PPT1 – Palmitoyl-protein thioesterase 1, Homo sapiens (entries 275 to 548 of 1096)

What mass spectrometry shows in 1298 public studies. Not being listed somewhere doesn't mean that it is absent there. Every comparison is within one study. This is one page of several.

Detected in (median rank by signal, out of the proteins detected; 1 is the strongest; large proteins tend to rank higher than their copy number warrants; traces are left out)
  stratum corneum  #1100 of 3500 (1 study)
  SK-N-SH cells (Homo sapiens with Severe acute respiratory syndrome coronavirus 2)  #1300 of 4600 (1 study)
  CD8+ T cells  #970 of 2600 (3 studies, 910 to 1700)
  Capan-2 cells  #930 of 2400 (3 studies, 730 to 1300)
  SW1710 cells  #950 of 2500 (1 study)
  A2780 cells  #1500 of 6100 (4 studies, 660 to 1700)
  endometrium  #1200 of 4000 (1 study)
  SCaBER cells  #1400 of 5400 (1 study)
  subcutaneous adipose tissue  #1300 of 4800 (2 studies, 1200 to 1400)
  pancreatic duct-like organoids  #1400 of 5200 (2 studies, 940 to 1800)
  A375 cells  #1500 of 5900 (14 studies, middle half 1300 to 2300)
  Huh7 cells (Homo sapiens with Severe acute respiratory syndrome coronavirus 2)  #1500 of 5900 (2 studies, 720 to 2200)
  Patu-T cells  #1000 of 2800 (1 study)
  U2OS cells  #1300 of 4800 (20 studies, middle half 990 to 1700)
  iPS cells  #1100 of 3400 (5 studies, 890 to 1500)
  HEL92.1.7 cells  #1500 of 5800 (1 study)
  MCF-7 cells  #1300 of 4700 (29 studies, middle half 980 to 1800)
  NCI-H660 cells  #1900 of 9500 (1 study)
  NB1 cells  #1800 of 8300 (2 studies, 1100 to 2400)
  WaGa cells (Homo sapiens with Merkel cell polyomavirus)  #1200 of 4200 (1 study)
  MEL202 R625G-DEG cells  #1700 of 7900 (1 study)
  bone marrow  #1200 of 3800 (2 studies, 950 to 1500)
  HSC-6 cells  #1100 of 3200 (1 study)
  TT cells  #1700 of 8100 (1 study)
  QH cells  #1200 of 3500 (1 study)
  rectal cancer  #1200 of 4000 (1 study)
  myocardium  #1000 of 2800 (1 study)
  SK-N-SH cells  #1100 of 3300 (1 study)
  cerebrospinal fluid  #720 of 1300 (3 studies, 550 to 720)
  small airway  #1000 of 2600 (1 study)
  glioblastoma  #1100 of 3400 (8 studies, middle half 800 to 1200)
  SaOS-2 cells  #1600 of 7000 (1 study)
  liver sinusoidal endothelial cells  #1600 of 6800 (1 study)
  WPMY-1 cells  #1100 of 3100 (1 study)
  iPSC-derived podocytes  #1100 of 3400 (1 study)
  3D intestinal model (Homo sapiens with Entamoeba histolytica)  #690 of 1200 (1 study)
  iPSC-derived astrocytes  #1600 of 6800 (4 studies, 980 to 2100)
  DKFZ-BT66 cells  #1500 of 5700 (1 study)
  PANC-1 and stellate cell co-culture  #930 of 2200 (1 study)
  interventricular septum  #1500 of 5400 (1 study)
  QBI-293 cells  #1700 of 7000 (1 study)
  B-ALL cells  #850 of 1800 (1 study)
  iPSC-derived retinal pigment epithelium  #1700 of 7600 (1 study)
  ABC-1 cells  #1200 of 3300 (1 study)
  KM12 cells  #1500 of 5500 (2 studies, 1100 to 1900)
  DLD-1 cells  #1300 of 4200 (8 studies, middle half 1100 to 1500)
  HEK293 Flp-In cells  #1800 of 8400 (1 study)
  LS180 cells  #2100 of 11000 (1 study)
  urine  #930 of 2100 (4 studies, 740 to 1100)
  nasal epithelium ALI culture  #1300 of 4300 (1 study)
  mammary epithelial and breast cancer cell lines  #1300 of 4300 (1 study)
  P12-ICHIKAWA cells  #1200 of 3300 (1 study)
  skin-derived mast cells  #1300 of 4100 (1 study)
  head and neck squamous cell carcinoma tumor  #2000 of 9200 (1 study)
  ovarian tumor  #1800 of 7300 (3 studies, 1400 to 1900)
  Flp-In 293 cells  #1800 of 7700 (1 study)
  synovial membrane  #1700 of 7000 (1 study)
  LNCaP AI cells  #1700 of 6700 (1 study)
  Huh7 cells  #1700 of 7000 (12 studies, middle half 1500 to 2400)
  heart  #1400 of 4200 (3 studies, 980 to 1800)
  activated CD4+ T cells  #1200 of 3400 (1 study)
  peripheral blood leukocytes  #1300 of 4100 (1 study)
  monocyte-derived dendritic cells  #960 of 2100 (1 study)
  adrenal medulla  #1000 of 2400 (1 study)
  PEER cells  #1200 of 3400 (1 study)
  MCF7-TR cells  #1200 of 3100 (1 study)
  CD4+ T cells  #1800 of 7700 (3 studies, 1800 to 2200)
  internal thoracic artery endothelial cells  #1200 of 3000 (1 study)
  prostate tumor orthograft (Homo sapiens with Mus musculus)  #1100 of 3000 (1 study)
  mesenchymal stem cells  #1700 of 6300 (3 studies, 1400 to 3600)
  breast cell lines  #1000 of 2300 (1 study)
  H4 cells  #1500 of 5100 (1 study)
  KGN cells  #1400 of 4100 (3 studies, 1100 to 1700)
  HAP1 cells  #1800 of 7000 (12 studies, middle half 1400 to 2300)
  cultured adipocytes  #1600 of 6000 (1 study)
  22Rv1 cells  #1500 of 5100 (8 studies, middle half 920 to 2200)
  HSB-2 cells  #1200 of 3300 (1 study)
  brainstem  #1300 of 4000 (1 study)
  OCI cells  #1100 of 2900 (1 study)
  iPSC-derived myoblasts  #1600 of 5700 (1 study)
  PNT1A cells  #1600 of 5300 (1 study)
  pancreatic neuroendocrine neoplasm  #1800 of 7000 (1 study)
  pericytes (Homo sapiens with Severe acute respiratory syndrome coronavirus 2)  #1700 of 6500 (1 study)
  VCaP cells  #1700 of 6300 (2 studies, 1600 to 1800)
  aortic endothelial cells  #1700 of 6100 (2 studies, 1100 to 2200)
  astrocytes  #1400 of 4000 (3 studies, 1100 to 1700)
  K562 cells  #1700 of 5900 (23 studies, middle half 1300 to 2100)
  HSMM-C3 cells  #1400 of 4100 (1 study)
  thymus  #1200 of 3100 (1 study)
  triple-negative breast cancer cells  #1000 of 2300 (1 study)
  MO3.13 cells  #1200 of 3200 (1 study)
  U251 cells  #1800 of 6600 (2 studies, 850 to 2700)
  hepatic stellate cells  #1700 of 6400 (1 study)
  C-28/I2 cells  #1300 of 3800 (1 study)
  induced neurons  #1700 of 5900 (5 studies, 850 to 3200)
  dermal fibroblasts  #1600 of 5700 (8 studies, middle half 1500 to 1800)
  LPS141 cells  #1800 of 6600 (1 study)
  OECM-1 cells  #1800 of 6700 (1 study)
  dermal lymphatic endothelial cells  #1500 of 4600 (1 study)
  ARPE-19 cells  #1800 of 6600 (2 studies, 1700 to 1900)
  pericytes (Homo sapiens with Human immunodeficiency virus 1 with Severe acute respiratory syndrome coronavirus 2)  #1800 of 6500 (1 study)
  HFFF-TERT fibroblasts (Homo sapiens with human cytomegalovirus)  #1700 of 5800 (1 study)
  skin organoid epidermis  #1900 of 7100 (1 study)
  heart left ventricle  #1500 of 4300 (4 studies, 830 to 1800)
  anterior lens capsule  #1700 of 5500 (1 study)
  MOLT-4 cells  #1700 of 5600 (2 studies)
  pancreatic stellate cells  #1500 of 4200 (1 study)
  GP2d cells  #1800 of 6200 (1 study)
  cholangiocytes  #1900 of 7500 (1 study)
  prefrontal cortex  #910 of 1600 (3 studies, 870 to 1500)
  adipose tissue mast cells  #1200 of 3000 (1 study)
  OV81.2 cells  #1900 of 7200 (1 study)
  Caco-2 cells  #1600 of 4900 (6 studies, 820 to 2500)
  podocytes  #1100 of 2400 (1 study)
  hTERT-BJ-5ta fibroblasts  #1100 of 2300 (1 study)
  NIH:OVCAR-3 cells  #1600 of 4900 (1 study)
  cultured cancer cells  #2100 of 8300 (1 study)
  pancreas  #1400 of 3600 (6 studies, 390 to 2300)
  PeTa cells  #1400 of 3700 (1 study)
  OVCAR-8 cells  #1800 of 6300 (2 studies, 1700 to 1900)
  MDA-MB-435 cells  #1000 of 2000 (1 study)
  umbilical vein endothelial cells  #1500 of 4100 (6 studies, 880 to 2100)
  B cells  #1200 of 2900 (3 studies, 180 to 3900)
  T24 cells  #1500 of 4400 (4 studies, 1400 to 2900)
  SNU-387 cells  #1800 of 6300 (2 studies, 1700 to 2000)
  pancreatic cancer cell lines  #1400 of 3500 (1 study)
  SK-HEP-1 cells  #1400 of 3600 (1 study)
  thyroid  #1100 of 2200 (1 study)
  Huh1 cells  #1800 of 5900 (2 studies, 1500 to 2000)
  EA.hy926 cells  #2100 of 7900 (2 studies, 1700 to 2400)
  glioma stem cells  #2100 of 8500 (2 studies, 1400 to 2900)
  kidney tubular epithelial cells  #2200 of 9200 (1 study)
  enteroids  #1800 of 6300 (1 study)
  infrarenal aorta  #1100 of 2300 (1 study)
  breast  #1500 of 4200 (4 studies, 1000 to 2800)
  MOLT-16 cells  #1300 of 3400 (1 study)
  hTERT RPE-1 cells  #2000 of 7100 (3 studies, 500 to 3200)
  HaCaT cells  #1500 of 3900 (7 studies, 1000 to 3000)
  HK-2 cells (Homo sapiens with Severe acute respiratory syndrome coronavirus 2)  #1500 of 4300 (1 study)
  CFPAC-1 cells  #1100 of 2300 (1 study)
  colon cancer cells  #1800 of 6100 (1 study)
  PC-3 cells  #1900 of 6400 (9 studies, middle half 1800 to 3100)
  KMS-34 cells  #1600 of 4700 (1 study)
  CCRF-CEM cells  #1400 of 3600 (1 study)
  nasal epithelium ALI culture (Homo sapiens with Severe acute respiratory syndrome coronavirus 2)  #1600 of 4300 (1 study)
  synovial fibroblasts  #1800 of 6000 (1 study)
  monocytes  #1300 of 2900 (4 studies, 860 to 1400)
  iPSC-derived astrocytes (Homo sapiens with JC polyomavirus)  #2100 of 7600 (1 study)
  MKL-1 cells (Homo sapiens with Merkel cell polyomavirus)  #1500 of 3900 (1 study)
  SW480 cells  #2100 of 7400 (6 studies, 950 to 4700)
  ventricular zone  #1200 of 2600 (1 study)
  AGS cells  #1700 of 5300 (3 studies, 1600 to 2200)
  1321N1 cells  #2500 of 11000 (1 study)
  Ishikawa cells  #1800 of 5400 (2 studies, 1700 to 1800)
  ovary  #1400 of 3600 (2 studies, 1100 to 1800)
  epithelium overlying fibroblastic foci  #1200 of 2500 (1 study)
  metastatic tumor  #1100 of 2100 (1 study)
  LX-2 cells  #2100 of 7300 (2 studies, 1900 to 2200)
  meningioma  #1100 of 2100 (1 study)
  HPNE cells  #1700 of 4900 (1 study)
  VL-17A cells  #1900 of 6100 (1 study)
  pluripotent stem cell-derived neurons  #1500 of 4100 (1 study)
  RPTEC/TERT1 cells  #1500 of 4000 (1 study)
  colorectal cancer organoids  #1900 of 6200 (3 studies, 1100 to 3100)
  N/TERT-1 keratinocytes  #2000 of 6900 (1 study)
  bone marrow plasma cells  #1700 of 4900 (2 studies, 850 to 2600)
  A549 cells (Homo sapiens with Human adenovirus C serotype 5)  #1800 of 5600 (1 study)
  Caco-2 cells (Homo sapiens with Severe acute respiratory syndrome coronavirus 2)  #1700 of 5100 (4 studies, 810 to 2000)
  Ewing sarcoma cells  #2100 of 7300 (1 study)
  LOUCY cells  #1500 of 3600 (1 study)
  H1792 cells  #1300 of 2900 (1 study)
  SD-1 cells  #1900 of 5700 (1 study)
  lung adenocarcinoma cells  #1800 of 5600 (3 studies, 600 to 2200)
  451Lu cells  #1600 of 4000 (1 study)
  RS4;11 cells  #1900 of 5800 (1 study)
  thyroid gland  #1600 of 4100 (2 studies, 1500 to 1700)
  92-1 cells  #1300 of 2900 (1 study)
  peripheral blood mononuclear cells  #1900 of 5900 (5 studies, 1400 to 3200)
  frontal lobe  #1400 of 3000 (1 study)
  olfactory bulb  #1400 of 3000 (2 studies, 610 to 2100)
  induced regulatory T cells  #1500 of 3500 (1 study)
  CD3+ T cells  #1400 of 3100 (1 study)
  HEK293T cells (Homo sapiens with Severe acute respiratory syndrome coronavirus 2)  #1800 of 5200 (1 study)
  skin mast cells  #1400 of 2900 (1 study)
  left atrium  #1800 of 5300 (1 study)
  kidney  #1400 of 3100 (6 studies, 830 to 2800)
  right atrium  #1800 of 5200 (2 studies, 1800 to 1900)
  HT-1080 cells  #1800 of 5000 (5 studies, 930 to 2900)
  AC16 cells (Homo sapiens with Severe acute respiratory syndrome coronavirus 2)  #1700 of 4400 (1 study)
  kidney cortex  #1700 of 4600 (2 studies, 1300 to 2100)
  cancer cell lines  #2100 of 6900 (2 studies, 1600 to 2600)
  testis  #1600 of 3900 (2 studies, 440 to 2700)
  glioblastoma stem cells  #1500 of 3400 (1 study)
  HPAF-II cells  #1600 of 3800 (2 studies, 1400 to 1700)
  cortical organoids  #1800 of 4900 (4 studies, 890 to 2000)
  hepatocytes  #1600 of 4100 (7 studies, 1300 to 2600)
  Hep3B2.1-7 cells  #2100 of 6600 (1 study)
  UPMM2 cells  #1400 of 3000 (1 study)
  iPSC-derived endothelial cells  #2100 of 6700 (1 study)
  memory T cells  #1900 of 5500 (1 study)
  brain microvascular endothelial cells  #1800 of 4900 (5 studies, 1500 to 1900)
  Ramos cells  #2100 of 6600 (3 studies, 1700 to 2300)
  liver  #1800 of 4800 (17 studies, middle half 1400 to 2200)
  BEAS-2B cells  #1800 of 5100 (2 studies, 1000 to 2700)
  pericytes  #2100 of 6500 (1 study)
  C3A cells  #1500 of 3400 (1 study)
  AML cells  #2000 of 5800 (4 studies, 800 to 2400)
  OCI-AML3 cells  #1700 of 4300 (3 studies, 1300 to 1800)
  HT-29 cells  #2200 of 7100 (6 studies, 1800 to 3500)
  cardiac organoids  #1900 of 5200 (2 studies, 1800 to 2000)
  KBM-7 cells  #2200 of 7500 (1 study)
  HPAC cells  #1300 of 2400 (3 studies, 1200 to 3400)
  SUP-T1 cells  #1500 of 3100 (1 study)
  Huh7 xenograft tumor (Homo sapiens with Mus musculus)  #1700 of 4400 (1 study)
  trophoblast stem cells  #1900 of 5200 (2 studies, 1700 to 2100)
  UMRC-2 cells  #1300 of 2400 (1 study)
  HBEC3-KT cells  #1800 of 4600 (1 study)
  naive B cells  #1500 of 3300 (2 studies, 1000 to 2000)
  neural stem cell spheroids  #1400 of 2600 (1 study)
  mitral valve  #1400 of 3000 (1 study)
  Expi293F cells  #1500 of 3400 (1 study)
  TEX cells  #2200 of 6800 (1 study)
  A673 cells  #2000 of 5900 (2 studies, 1600 to 2500)
  cardiac fibroblasts  #1500 of 3200 (2 studies, 1200 to 1800)
  HPDE cells  #1300 of 2500 (1 study)
  embryoid bodies  #2300 of 7200 (1 study)
  UPMM3 cells  #1500 of 3200 (1 study)
  MCF10A cells  #1800 of 4500 (10 studies, middle half 1500 to 2200)
  D283 Med cells  #2600 of 9600 (1 study)
  NCI-H1650 cells  #1500 of 3300 (1 study)
  ML-2 cells  #2000 of 5800 (1 study)
  SK-MEL-2 cells  #2200 of 6600 (1 study)
  SKOV3-IP1 cells  #2100 of 6300 (1 study)
  prostate cancer organoids  #2300 of 7100 (1 study)
  BLM cells  #2400 of 7700 (1 study)
  left ventricle myocardium  #1400 of 2700 (2 studies)
  WM-266-4 cells  #1300 of 2500 (1 study)
  midbrain organoids  #1800 of 4400 (2 studies, 1000 to 2500)
  N/TERT keratinocytes  #1800 of 4700 (1 study)
  SCC-25 cells  #1500 of 3300 (1 study)
  Huh7 cells (Homo sapiens with MERS coronavirus)  #2200 of 6900 (1 study)
  MDA-MB-231 cells  #1900 of 4900 (25 studies, middle half 1600 to 2100)
  RERF-LC-KJ cells  #1500 of 3300 (1 study)
  KARPAS-45 cells  #1600 of 3400 (1 study)
  colorectal tumor  #1700 of 4000 (5 studies, 1400 to 2100)
  SW480 and SW620 cells  #1600 of 3700 (1 study)
  OKF6/TERT1 cells  #1700 of 4100 (1 study)
  pancreatic cancer cells  #2200 of 6300 (3 studies, 770 to 2500)
  SK-N-SH cells (Homo sapiens with Japanese encephalitis virus)  #1500 of 3200 (1 study)
  air-liquid interface bronchial epithelial cultures (Homo sapiens with Rhinovirus C)  #1200 of 1900 (1 study)
  JHOC-5 cells  #2300 of 6900 (2 studies, 1700 to 2800)
  ileum  #1600 of 3500 (1 study)
  right ventricle myocardium  #1400 of 2600 (1 study)
  HEK293T cells  #2000 of 5500 (40 studies, middle half 1500 to 2400)
  NCI-H1568 cells  #2300 of 7200 (1 study)
  dermal microvascular endothelial cells  #2300 of 6700 (2 studies, 2000 to 2500)
  iPSC-derived neural cells  #2500 of 8300 (1 study)
  colon mucosa  #1700 of 3700 (4 studies, 1500 to 1800)
  bone marrow mesenchymal progenitor cells  #1600 of 3500 (1 study)
  trophectoderm-like cells  #2600 of 8600 (1 study)
  CD4+CCR6+ T cells  #2000 of 5000 (1 study)
  GSC456 glioblastoma stem cells  #2300 of 7000 (1 study)
  293T cells (Homo sapiens with Severe acute respiratory syndrome coronavirus 2)  #2400 of 7600 (1 study)
  bone marrow mesenchymal stromal cells  #1900 of 4800 (2 studies, 1400 to 2500)
  placenta barrier model  #2300 of 7000 (1 study)
  bone marrow leukemic blasts  #1300 of 2200 (1 study)
  SK-OV-3 cells  #2000 of 4800 (3 studies, 1600 to 2600)
  UPMD2 cells  #1600 of 3200 (1 study)
  myospheres  #1400 of 2500 (1 study)
  SW1463 cells  #2600 of 8600 (1 study)
  MFM223 and MDA-MB-231 cells  #2400 of 6900 (1 study)
  iPSC-derived midbrain dopaminergic neurons  #2300 of 6800 (2 studies, 1200 to 3500)
  H1944 cells  #1500 of 2700 (1 study)
  EGI-1 cells  #2200 of 5800 (1 study)